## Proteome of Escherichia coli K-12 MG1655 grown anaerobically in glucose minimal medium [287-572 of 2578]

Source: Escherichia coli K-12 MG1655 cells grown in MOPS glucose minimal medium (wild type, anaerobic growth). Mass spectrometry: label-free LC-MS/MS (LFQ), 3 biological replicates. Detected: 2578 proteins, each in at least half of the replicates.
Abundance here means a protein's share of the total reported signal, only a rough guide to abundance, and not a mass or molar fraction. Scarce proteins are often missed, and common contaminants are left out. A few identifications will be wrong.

287. rpmH [740 ppm]
288. secB [740 ppm]
289. frdA [740 ppm]
290. slp [740 ppm]
291. fabD [740 ppm]
292. ychF [730 ppm]
293. speA [720 ppm]
294. htrA [710 ppm]
295. glmM [700 ppm]
296. artI [700 ppm]
297. sra [700 ppm]
298. csrA [690 ppm]
299. argC [690 ppm]
300. nfnB [680 ppm]
301. yaeH [680 ppm]
302. selD [670 ppm]
303. ahpF [670 ppm]
304. yahK [670 ppm]
305. trxA [670 ppm]
306. metL [670 ppm]
307. ilvE [670 ppm]
308. ptsH [670 ppm]
309. ilvD [660 ppm]
310. acrA [660 ppm]
311. argT [650 ppm]
312. elaB [650 ppm]
313. asnB [650 ppm]
314. trpS [650 ppm]
315. deoB [640 ppm]
316. hybC [640 ppm]
317. prfB [640 ppm]
318. grxD [640 ppm]
319. frmA [630 ppm]
320. dapA [630 ppm]
321. ydiJ [630 ppm]
322. ihfA [630 ppm]
323. accD [630 ppm]
324. purD [630 ppm]
325. hisD [620 ppm]
326. sucA [620 ppm]
327. glk [620 ppm]
328. aroA [620 ppm]
329. talA [620 ppm]
330. cspC [610 ppm]
331. iscS [610 ppm]
332. pepT [610 ppm]
333. sucC [610 ppm]
334. hyaB [610 ppm]
335. hisS [610 ppm]
336. aroF [600 ppm]
337. metAS [600 ppm]
338. c3655 [600 ppm]
339. yeiP [590 ppm]
340. glgC [590 ppm]
341. galF [590 ppm]
342. thiC [580 ppm]
343. ompF [580 ppm]
344. oppF [580 ppm]
345. hflK [580 ppm]
346. galU [570 ppm]
347. atpC [560 ppm]
348. ybaB [560 ppm]
349. hldE [560 ppm]
350. glmU [560 ppm]
351. deaD [560 ppm]
352. dacA [550 ppm]
353. rhlB [550 ppm]
354. hflC [550 ppm]
355. cspE [550 ppm]
356. ybiS [550 ppm]
357. ispG [550 ppm]
358. pepA [540 ppm]
359. uspF [540 ppm]
360. pepQ [540 ppm]
361. ffh [540 ppm]
362. trpE [540 ppm]
363. ilvI [540 ppm]
364. polA [530 ppm]
365. uspE [530 ppm]
366. slyD [530 ppm]
367. purF [520 ppm]
368. clpP [520 ppm]
369. ompR [520 ppm]
370. proQ [520 ppm]
371. nuoC [520 ppm]
372. secD [510 ppm]
373. metH [510 ppm]
374. deoC [510 ppm]
375. copA [510 ppm]
376. suhB [500 ppm]
377. gadC [500 ppm]
378. rnr [500 ppm]
379. fkpA [490 ppm]
380. dacC [490 ppm]
381. pepN [490 ppm]
382. gadA [490 ppm]
383. hemL [480 ppm]
384. yfeX [480 ppm]
385. damX [480 ppm]
386. gmhA [480 ppm]
387. rfbA [480 ppm]
388. fabF [480 ppm]
389. mukB [480 ppm]
390. sucD [480 ppm]
391. argS [480 ppm]
392. proA [480 ppm]
393. hisB [470 ppm]
394. nlpA [470 ppm]
395. bamD [470 ppm]
396. malP [470 ppm]
397. yeaG [470 ppm]
398. purR [470 ppm]
399. dksA [470 ppm]
400. yqhD [460 ppm]
401. pckA [460 ppm]
402. yhgF [450 ppm]
403. lepA [450 ppm]
404. pdxB [450 ppm]
405. greA [450 ppm]
406. sdhA [450 ppm]
407. asnA [450 ppm]
408. manZ [440 ppm]
409. ppiD [440 ppm]
410. acnA [440 ppm]
411. ynhG [440 ppm]
412. prfC [440 ppm]
413. prlC [430 ppm]
414. purU [430 ppm]
415. purE [430 ppm]
416. aldA [430 ppm]
417. nirB [430 ppm]
418. prc [430 ppm]
419. surA [430 ppm]
420. hisC [420 ppm]
421. ygiN [420 ppm]
422. map [420 ppm]
423. metC [420 ppm]
424. pepB [420 ppm]
425. ygiW [420 ppm]
426. folE [420 ppm]
427. rcsB [420 ppm]
428. maeB [410 ppm]
429. tyrB [410 ppm]
430. fbaB [410 ppm]
431. tktB [410 ppm]
432. mdtE [410 ppm]
433. dkgA [410 ppm]
434. pyrF [410 ppm]
435. oppD [410 ppm]
436. yghU [410 ppm]
437. fabH [400 ppm]
438. tolB [400 ppm]
439. glnQ [400 ppm]
440. ybeZ [400 ppm]
441. poxB [400 ppm]
442. cysS [400 ppm]
443. fur [400 ppm]
444. dapB [400 ppm]
445. pgl [400 ppm]
446. rraB [400 ppm]
447. folD [390 ppm]
448. yibN [390 ppm]
449. metJ [390 ppm]
450. fumB [390 ppm]
451. wecB [380 ppm]
452. cysM [380 ppm]
453. ubiE [380 ppm]
454. trpD [380 ppm]
455. ygfZ [380 ppm]
456. glf [380 ppm]
457. mtlD [370 ppm]
458. rfbB [370 ppm]
459. yfiF [370 ppm]
460. ubiK [370 ppm]
461. cysH [370 ppm]
462. topA [360 ppm]
463. lhgD [360 ppm]
464. yeeN [360 ppm]
465. ribE [360 ppm]
466. ppsA [360 ppm]
467. ilvB [360 ppm]
468. flu [360 ppm]
469. ynjE [360 ppm]
470. trpC [360 ppm]
471. gor [350 ppm]
472. katE [350 ppm]
473. yciI [350 ppm]
474. tatA [350 ppm]
475. ftnA [350 ppm]
476. mfd [350 ppm]
477. der [350 ppm]
478. cysA [350 ppm]
479. ghrB [350 ppm]
480. gatB [350 ppm]
481. glgA [340 ppm]
482. moaC [340 ppm]
483. narH [340 ppm]
484. yajG [340 ppm]
485. thrB [340 ppm]
486. rbfA [340 ppm]
487. cysB [340 ppm]
488. yebC [340 ppm]
489. gldA [330 ppm]
490. gstA [330 ppm]
491. yhdH [330 ppm]
492. miaB [330 ppm]
493. astD [320 ppm]
494. nfuA [320 ppm]
495. grxC [320 ppm]
496. metN [320 ppm]
497. nikA [320 ppm]
498. pncB [320 ppm]
499. bamB [310 ppm]
500. mglB [310 ppm]
501. fis [310 ppm]
502. fruA [310 ppm]
503. glnB [310 ppm]
504. ybdK [310 ppm]
505. mdoG [310 ppm]
506. ilvH [310 ppm]
507. aroK [310 ppm]
508. murA [300 ppm]
509. pepP [300 ppm]
510. ycfP [300 ppm]
511. gatC [300 ppm]
512. proB [300 ppm]
513. dcyD [300 ppm]
514. degQ [300 ppm]
515. maeA [300 ppm]
516. ilvA [300 ppm]
517. fbp [300 ppm]
518. cysP [290 ppm]
519. pmbA [290 ppm]
520. ftsY [290 ppm]
521. clpA [290 ppm]
522. ycaC [290 ppm]
523. yicC [290 ppm]
524. tcyP [280 ppm]
525. gnsB [280 ppm]
526. accB [280 ppm]
527. glyQ [280 ppm]
528. lptB [280 ppm]
529. hsdM [280 ppm]
530. ybjU [280 ppm]
531. panB [280 ppm]
532. aldB [280 ppm]
533. gshB [270 ppm]
534. metB [270 ppm]
535. kdsD [270 ppm]
536. hisF [270 ppm]
537. sspA [270 ppm]
538. fabA [270 ppm]
539. ynfF [270 ppm]
540. cfa [270 ppm]
541. yhbY [270 ppm]
542. nadA [270 ppm]
543. kdsB [270 ppm]
544. yihD [270 ppm]
545. cusC [270 ppm]
546. pfkB [270 ppm]
547. hpt [260 ppm]
548. ldhA [260 ppm]
549. hchA [260 ppm]
550. yidC [260 ppm]
551. hemB [260 ppm]
552. dcrB [260 ppm]
553. ydcH [260 ppm]
554. sohB [260 ppm]
555. prfA [260 ppm]
556. argE [260 ppm]
557. ompT [260 ppm]
558. pheA [260 ppm]
559. trxB [250 ppm]
560. plsB [250 ppm]
561. yhbS [250 ppm]
562. ribB [250 ppm]
563. ybiC [250 ppm]
564. wzzB [250 ppm]
565. apt [250 ppm]
566. hslV [250 ppm]
567. gsiB [250 ppm]
568. yahO [240 ppm]
569. dolP [240 ppm]
570. potA [240 ppm]
571. rluB [240 ppm]
572. acrB [240 ppm]